**Tmsb15l – Thymosin beta 15b like, Mus musculus [Q8C0W0]**

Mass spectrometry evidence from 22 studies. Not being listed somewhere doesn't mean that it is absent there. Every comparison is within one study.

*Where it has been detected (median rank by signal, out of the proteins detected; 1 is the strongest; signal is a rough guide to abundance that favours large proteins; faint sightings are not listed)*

- embryonic cerebral cortex; #1300 of 5300 (1 study)
- kidney abscess (Mus musculus with Staphylococcus aureus); #1300 of 2100 (1 study)
- thalamus; #2700 of 8800 (1 study)
- testis; #2100 of 4700 (2 studies, 1200 to 2900)
- abscess interface (Mus musculus with Staphylococcus aureus); #1500 of 2200 (1 study)
- cortical neurons; #3200 of 7000 (2 studies, 2700 to 3700)
- skeletal muscle; #2500 of 3700 (1 study)
- heart; #3000 of 4900 (1 study)
- T cells; #3400 of 6100 (1 study)
- astrocytes; #3500 of 6200 (1 study)
- embryonic stem cells; #4000 of 7200 (1 study)
- hypothalamus; #3800 of 6300 (2 studies, 3400 to 4300)
- liver; #4100 of 6900 (4 studies, 3300 to 5000)
- AML cells; #3800 of 5600 (1 study)
- left atrium; #3800 of 5500 (1 study)
- blood progenitor cells; #4900 of 8300 (1 study)
- cerebral cortex; #5100 of 8600 (1 study)

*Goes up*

- livers of adult female mice after 24 h fasting | hepatocyte Tsc1 knockout vs wild type | 1.9x (n=4)
- livers of adult female mice after 24 h fasting | hepatocyte Tsc1 knockout with RagA GTP vs wild type | 2.2x (n=4)

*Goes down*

- primary CD4+ T cells from mice transduced with an empty vector | CD3/CD28 activation for 24 h vs non-stimulated, empty vector | 2.6x (n=4)
- primary CD4+ T cells from mice transduced with an empty vector | CD3/CD28 activation for 48 h vs non-stimulated, empty vector | 4.5x (n=4)
- CD8+ T cells from wild-type mice | CD3/CD28 stimulation for 48 h vs not stimulated, Foxk1 knockout | 3.9x (n=4)